DAZAP1 (DAZ-associated protein 1), Homo sapiens (entries 1 to 240 of 961)

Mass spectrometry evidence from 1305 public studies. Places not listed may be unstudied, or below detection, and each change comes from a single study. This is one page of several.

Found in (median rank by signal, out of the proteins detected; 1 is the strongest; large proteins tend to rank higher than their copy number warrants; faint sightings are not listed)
* B-ALL cells [no. 110 of 1800 (1 study)]
* SU-DIPGXIII cells [no. 140 of 2600 (1 study)]
* HMy2.C1R cells [no. 300 of 7700 (1 study)]
* OPM-2 cells [no. 370 of 8100 (1 study)]
* iPSC-derived endothelial cells [no. 340 of 6700 (1 study)]
* HMC3 cells [no. 380 of 8100 (2 studies, 290 to 480)]
* Flp-In 293 cells [no. 410 of 7700 (1 study)]
* neurons [no. 370 of 5800 (1 study)]
* pancreatic cancer cells [no. 390 of 6300 (3 studies, 260 to 2300)]
* Merkel cell carcinoma xenograft tumor (Homo sapiens with Mus musculus) [no. 520 of 11000 (1 study)]
* EBC-1 cells [no. 360 of 5000 (2 studies, 250 to 470)]
* LP-1 cells [no. 460 of 8100 (1 study)]
* B cells [no. 240 of 2000 (1 study)]
* double-positive cells [no. 430 of 5800 (1 study)]
* PSN1 cells [no. 550 of 8900 (1 study)]
* iPSC-derived cardiomyocyte differentiation culture [no. 390 of 4400 (1 study)]
* HK-2 cells [no. 400 of 4600 (2 studies, 250 to 550)]
* prostate cancer organoids [no. 500 of 7100 (1 study)]
* LX-2 cells [no. 530 of 7300 (2 studies, 340 to 730)]
* urinary bladder [no. 420 of 4600 (1 study)]
* HEL cells [no. 480 of 5500 (1 study)]
* HUVEC-CS cells [no. 500 of 5900 (1 study)]
* HEK293 Flp-In cells [no. 600 of 8400 (1 study)]
* prostate cancer cells [no. 560 of 7100 (3 studies, 540 to 1700)]
* 143B cells [no. 450 of 4500 (1 study)]
* BT40 cells [no. 460 of 4600 (1 study)]
* peripheral blood leukemia cells [no. 510 of 5600 (3 studies, 480 to 580)]
* IMR-32 cells [no. 380 of 3200 (1 study)]
* chronic lymphocytic leukemia cells [no. 440 of 3800 (3 studies, 420 to 750)]
* naive B cells [no. 410 of 3300 (2 studies, 270 to 560)]
* BE(2)-C cells [no. 540 of 5400 (2 studies, 410 to 670)]
* thymus [no. 410 of 3100 (1 study)]
* H9 embryonic stem cells [no. 500 of 4600 (1 study)]
* peripheral blood AML blasts [no. 560 of 5500 (1 study)]
* RPMI-8226 cells [no. 520 of 4900 (3 studies, 410 to 1000)]
* telencephalic organoids [no. 580 of 5900 (1 study)]
* LPS141 cells [no. 620 of 6600 (1 study)]
* D283 Med cells [no. 740 of 9600 (1 study)]
* duodenum [no. 260 of 1200 (1 study)]
* peripheral blood leukocytes [no. 490 of 4100 (1 study)]
* MM.1S cells [no. 580 of 5600 (8 studies, middle half 460 to 1100)]
* NLF cells [no. 460 of 3600 (1 study)]
* A2780 cells [no. 610 of 6100 (4 studies, 420 to 790)]
* LS180 cells [no. 820 of 11000 (1 study)]
* 1411H cells [no. 360 of 2100 (1 study)]
* MD55A3 cells [no. 690 of 7700 (1 study)]
* trophectoderm-like cells [no. 740 of 8600 (1 study)]
* CD34+ hematopoietic stem/progenitor cells [no. 670 of 7000 (1 study)]
* MOLM-13 cells [no. 560 of 4800 (4 studies, 320 to 900)]
* SK-N-BE(2) cells [no. 660 of 6600 (2 studies, 600 to 710)]
* SK-MEL-147 cells [no. 720 of 8000 (1 study)]
* Flp-In T-REx 293 cells [no. 740 of 8300 (1 study)]
* H460 cells [no. 560 of 4800 (2 studies, 550 to 570)]
* NCI-H660 cells [no. 790 of 9500 (1 study)]
* NALM-6 cells [no. 740 of 8100 (1 study)]
* skin organoid epidermis [no. 690 of 7100 (1 study)]
* A375R cells [no. 620 of 5600 (1 study)]
* T-REx-293 cells [no. 700 of 7100 (2 studies, 400 to 990)]
* SUP-T1 cells [no. 430 of 2700 (2 studies, 340 to 530)]
* CD8+ CAR-T cells [no. 680 of 6400 (1 study)]
* A431 cells [no. 670 of 6200 (4 studies, 380 to 840)]
* HPB-ALL cells [no. 490 of 3200 (1 study)]
* HAP1 cells [no. 720 of 7000 (12 studies, middle half 500 to 1100)]
* CD34+ bone marrow cells [no. 550 of 4100 (1 study)]
* MV4-11 cells [no. 690 of 6300 (6 studies, 390 to 960)]
* MUTZ-3 cells [no. 560 of 4200 (1 study)]
* induced pluripotent stem cells [no. 730 of 7000 (20 studies, middle half 480 to 1100)]
* QBI-293 cells [no. 730 of 7000 (1 study)]
* NBL-S cells [no. 550 of 3900 (1 study)]
* HSC-6 cells [no. 500 of 3200 (1 study)]
* H441 cells [no. 770 of 7600 (3 studies, 610 to 1500)]
* Huh7 cells (Homo sapiens with Dengue virus) [no. 380 of 1800 (1 study)]
* OV231 cells [no. 760 of 7200 (1 study)]
* hCMEC/D3 cells [no. 680 of 5500 (2 studies, 560 to 800)]
* KARPAS-45 cells [no. 530 of 3400 (1 study)]
* AMO-1 cells [no. 580 of 3900 (2 studies, 510 to 640)]
* HEK293 cells [no. 690 of 5500 (49 studies, middle half 490 to 980)]
* SK-N-BE(2) cells (Homo sapiens with Human alphaherpesvirus 3) [no. 690 of 5600 (1 study)]
* CD4+ T cells [no. 670 of 5200 (4 studies, 310 to 1100)]
* AML cells [no. 710 of 5800 (4 studies, 380 to 1500)]
* HD-MB03 cells [no. 620 of 4300 (2 studies, 520 to 720)]
* LUHMES cells [no. 650 of 4700 (2 studies, 520 to 770)]
* pluripotent stem cells [no. 710 of 5600 (1 study)]
* induced regulatory T cells [no. 560 of 3500 (1 study)]
* SK-N-BE(2)-C cells [no. 650 of 4700 (1 study)]
* SK-MEL-2 cells [no. 770 of 6600 (1 study)]
* leukemic stem/progenitor cells [no. 860 of 7800 (1 study)]
* semen [no. 410 of 1800 (1 study)]
* DAOY cells [no. 750 of 5900 (2 studies, 690 to 820)]
* naive T cells [no. 720 of 5400 (1 study)]
* COR-L24 cells [no. 900 of 8500 (1 study)]
* OVCAR-3 cells [no. 840 of 7300 (3 studies, 620 to 1900)]
* mobilized peripheral blood CD34+ cells [no. 900 of 8300 (1 study)]
* memory T cells [no. 730 of 5500 (1 study)]
* AC16 cells (Homo sapiens with Severe acute respiratory syndrome coronavirus 2) [no. 650 of 4400 (1 study)]
* intermediate monocytes [no. 640 of 4100 (1 study)]
* Ramos cells [no. 670 of 4500 (5 studies, 390 to 2800)]
* OVCAR-8 cells [no. 780 of 6000 (3 studies, 490 to 1400)]
* liver metastasis [no. 840 of 7000 (1 study)]
* HFFF-TERT fibroblasts (Homo sapiens with human cytomegalovirus) [no. 770 of 5800 (1 study)]
* JeKo-1 cells [no. 760 of 5500 (1 study)]
* CCRF-CEM cells [no. 620 of 3600 (1 study)]
* ALL-SIL cells [no. 580 of 3300 (1 study)]
* SCaBER cells [no. 750 of 5400 (1 study)]
* HSB-2 cells [no. 590 of 3300 (1 study)]
* activated CD4+ T cells [no. 600 of 3400 (1 study)]
* K562 cells [no. 790 of 5900 (23 studies, middle half 430 to 1100)]
* WaGa cells (Homo sapiens with Merkel cell polyomavirus) [no. 660 of 4200 (1 study)]
* adipose-derived stem cells [no. 570 of 3100 (1 study)]
* embryonic stem cells [no. 870 of 7100 (6 studies, 480 to 2700)]
* Jurkat cells [no. 780 of 5600 (19 studies, middle half 590 to 980)]
* umbilical cord blood [no. 490 of 2200 (1 study)]
* HSMM-C3 cells [no. 670 of 4100 (1 study)]
* cardiac organoids [no. 760 of 5200 (2 studies, 500 to 1000)]
* SK-N-SH cells [no. 600 of 3300 (1 study)]
* BLM cells [no. 930 of 7700 (1 study)]
* Mast97 cells [no. 990 of 8700 (1 study)]
* KCNR cells [no. 1000 of 8700 (1 study)]
* low-grade serous ovarian carcinoma cell lines [no. 790 of 5500 (1 study)]
* EOL-1 cells [no. 820 of 5900 (1 study)]
* MOLT-16 cells [no. 620 of 3400 (1 study)]
* luminal progenitor cells [no. 820 of 5800 (1 study)]
* amniotic fluid cells [no. 560 of 2700 (1 study)]
* HK-2 cells (Homo sapiens with Severe acute respiratory syndrome coronavirus 2) [no. 710 of 4300 (1 study)]
* IMR-90 cells [no. 930 of 7500 (1 study)]
* lymphoma cell lines [no. 1000 of 9100 (1 study)]
* aortic smooth muscle cells [no. 790 of 5300 (1 study)]
* LS174T cells [no. 750 of 4700 (2 studies, 660 to 830)]
* lentoid bodies [no. 1000 of 8700 (1 study)]
* Huh7 cells (Homo sapiens with Zika virus) [no. 470 of 1800 (1 study)]
* THP-1 cells (Homo sapiens with Semliki Forest virus) [no. 770 of 4900 (1 study)]
* colon cancer cells [no. 860 of 6100 (1 study)]
* CD8+ T cell clones [no. 590 of 2800 (1 study)]
* NT2 cells [no. 860 of 6100 (2 studies, 520 to 1200)]
* JHOC-5 cells [no. 920 of 6900 (2 studies, 750 to 1100)]
* neural stem cells [no. 1000 of 8400 (2 studies, 850 to 1200)]
* MAST109 cells [no. 1000 of 8700 (1 study)]
* HEK293T cells [no. 810 of 5200 (45 studies, middle half 580 to 1200)]
* HL-60 cells [no. 750 of 4600 (6 studies, 300 to 1300)]
* OECM-1 cells [no. 910 of 6700 (1 study)]
* SK-N-SH cells (Homo sapiens with West Nile virus) [no. 630 of 3200 (1 study)]
* conventional CD4+ T cells [no. 610 of 3000 (1 study)]
* SH-SY5Y cells [no. 940 of 7100 (16 studies, middle half 740 to 1300)]
* Huh7 xenograft tumor (Homo sapiens with Mus musculus) [no. 750 of 4400 (1 study)]
* head and neck squamous cell carcinoma tumor [no. 1100 of 9200 (1 study)]
* LOUCY cells [no. 680 of 3600 (1 study)]
* GP2d cells [no. 890 of 6200 (1 study)]
* iPSC-derived cardiomyocytes [no. 870 of 6000 (7 studies, 430 to 1100)]
* PANC-1 and stellate cell co-culture [no. 530 of 2200 (1 study)]
* melanoma [no. 970 of 7300 (3 studies, 750 to 4100)]
* A549-ACE2 cells (Homo sapiens with Severe acute respiratory syndrome-related coronavirus) [no. 860 of 5700 (1 study)]
* OV81.2 cells [no. 970 of 7200 (1 study)]
* SW48 cells [no. 660 of 3400 (1 study)]
* bone marrow leukemic blasts [no. 530 of 2200 (1 study)]
* Huh7 cells [no. 950 of 6900 (13 studies, middle half 660 to 1500)]
* 1321N1 cells [no. 1200 of 11000 (1 study)]
* RD cells [no. 1000 of 7700 (2 studies, 830 to 1200)]
* HEL92.1.7 cells [no. 880 of 5800 (1 study)]
* RS4;11 cells [no. 880 of 5800 (1 study)]
* 2102Ep cells [no. 650 of 3200 (1 study)]
* endothelial colony forming cells [no. 1100 of 8300 (1 study)]
* A549-ACE2 cells (Homo sapiens with Severe acute respiratory syndrome coronavirus 2) [no. 880 of 5700 (3 studies, 820 to 2400)]
* cortical plate [no. 590 of 2600 (1 study)]
* lung microvascular endothelial cells [no. 790 of 4600 (1 study)]
* regulatory T cells [no. 650 of 3100 (1 study)]
* diffuse intrinsic pontine glioma cells [no. 600 of 2600 (1 study)]
* SW620 cells [no. 830 of 5000 (6 studies, 600 to 4000)]
* lung adenocarcinoma cells [no. 990 of 7100 (2 studies, 390 to 1600)]
* air-liquid interface bronchial epithelial cultures (Homo sapiens with Rhinovirus C) [no. 510 of 1900 (1 study)]
* bronchial epithelial cells (Homo sapiens with Severe acute respiratory syndrome-related coronavirus) [no. 870 of 5400 (1 study)]
* DLD-1 cells [no. 730 of 3800 (9 studies, middle half 630 to 940)]
* HCT-15 cells [no. 900 of 5900 (2 studies, 200 to 1600)]
* MelJuSo cells [no. 840 of 5000 (2 studies, 550 to 1100)]
* P12-ICHIKAWA cells [no. 680 of 3300 (1 study)]
* IGROV1 cells [no. 850 of 5200 (1 study)]
* cultured cancer cells [no. 1100 of 8300 (1 study)]
* jejunal enteroids [no. 970 of 6700 (1 study)]
* T cells [no. 730 of 3700 (7 studies, 350 to 1300)]
* imBMEP-A cells [no. 710 of 3500 (1 study)]
* ES-2 cells [no. 830 of 4800 (1 study)]
* bronchial epithelial cells (Homo sapiens with Severe acute respiratory syndrome coronavirus 2) [no. 880 of 5400 (1 study)]
* esophagus [no. 700 of 3400 (3 studies, 540 to 1800)]
* H1944 cells [no. 620 of 2700 (1 study)]
* 22Rv1 cells [no. 860 of 5100 (9 studies, middle half 630 to 1100)]
* SK-N-SH cells (Homo sapiens with Japanese encephalitis virus) [no. 690 of 3200 (1 study)]
* NT2-D1 cells [no. 850 of 4800 (1 study)]
* U251 cells [no. 900 of 5400 (3 studies, 770 to 1100)]
* THP-1 cells [no. 820 of 4400 (18 studies, middle half 560 to 1100)]
* HEK293A cells [no. 820 of 4400 (1 study)]
* kidney organoids [no. 770 of 3800 (2 studies, 580 to 950)]
* H1299 cells [no. 1100 of 7300 (3 studies, 850 to 2200)]
* RH36 cells [no. 810 of 4300 (1 study)]
* mature monocyte-derived dendritic cells (Homo sapiens with human herpesvirus 2) [no. 780 of 3800 (1 study)]
* SKM-1 cells [no. 970 of 6000 (1 study)]
* AML blasts [no. 960 of 5800 (2 studies, 460 to 1500)]
* KYSE-270 cells [no. 1100 of 8300 (1 study)]
* CuFi-5 cells [no. 770 of 3700 (1 study)]
* HEK293T cells (Homo sapiens with Human immunodeficiency virus 1) [no. 360 of 800 (1 study)]
* SNU-423 cells [no. 1000 of 6600 (1 study)]
* BeWo b30 cells [no. 810 of 4000 (1 study)]
* epidermis of skin equivalent [no. 770 of 3700 (1 study)]
* visceral adipose tissue [no. 610 of 2300 (1 study)]
* PL-21 cells [no. 970 of 5700 (1 study)]
* A549-ACE2 cells [no. 960 of 5700 (3 studies, 850 to 2500)]
* DKFZ-BT40 cells [no. 960 of 5600 (1 study)]
* gastric cancer cell lines [no. 1100 of 7500 (1 study)]
* H1975 cells [no. 700 of 3000 (1 study)]
* NCI-H2030 cells [no. 970 of 5600 (2 studies, 890 to 1000)]
* U1 cells (Homo sapiens with Human immunodeficiency virus 1) [no. 1000 of 6400 (1 study)]
* Calu-3 cells (Homo sapiens with Severe acute respiratory syndrome coronavirus 2) [no. 1100 of 7400 (4 studies, 640 to 3500)]
* LS1034 cells [no. 1100 of 7900 (1 study)]
* Panc-1 cells [no. 970 of 5600 (8 studies, middle half 780 to 1200)]
* OCI-AML5 cells [no. 1000 of 5900 (1 study)]
* MIA PaCa-2 cells [no. 930 of 5100 (13 studies, middle half 660 to 1100)]
* monocyte-derived mature dendritic cells (Homo sapiens with Human alphaherpesvirus 1) [no. 820 of 3900 (1 study)]
* A375 cells [no. 990 of 5800 (15 studies, middle half 690 to 1400)]
* glioblastoma stem cells [no. 710 of 2900 (2 studies, 660 to 760)]
* HPDE cells [no. 660 of 2500 (1 study)]
* MM6 cells [no. 1000 of 5900 (1 study)]
* HT-29 cells [no. 1100 of 7100 (6 studies, 450 to 1600)]
* PEO1 cells [no. 1000 of 6300 (1 study)]
* U937 cells [no. 970 of 5400 (6 studies, 600 to 3400)]
* HT-1080 cells [no. 940 of 5000 (5 studies, 480 to 2800)]
* 92-1 cells [no. 720 of 2900 (1 study)]
* monocyte-derived mature dendritic cells [no. 830 of 3900 (1 study)]
* HEK293T cells (Homo sapiens with Human immunodeficiency virus 2) [no. 380 of 820 (1 study)]
* hematopoietic stem cells [no. 780 of 3500 (1 study)]
* epithelial cells [no. 710 of 2900 (1 study)]
* SD-1 cells [no. 1000 of 5700 (1 study)]
* SK-N-SH cells (Homo sapiens with Severe acute respiratory syndrome coronavirus 2) [no. 910 of 4600 (1 study)]
* A431/CCKBR cells [no. 800 of 3500 (1 study)]
* hTERT RPE-1 cells [no. 1100 of 7100 (3 studies, 900 to 2500)]
* SF188 cells [no. 710 of 2800 (1 study)]
* KG-1a cells [no. 1000 of 6000 (1 study)]
* AsPC-1 cells [no. 850 of 4000 (3 studies, 760 to 1800)]
* jejunal mucosa [no. 1100 of 6400 (1 study)]
* MNT-1 cells [no. 1000 of 5800 (2 studies, 690 to 1400)]
* monocyte-derived mature dendritic cells (Homo sapiens with Human alphaherpesvirus 2) [no. 840 of 3900 (1 study)]
* mammary epithelial and breast cancer cell lines [no. 890 of 4300 (1 study)]
* OCI-AML3 cells [no. 890 of 4300 (3 studies, 480 to 1100)]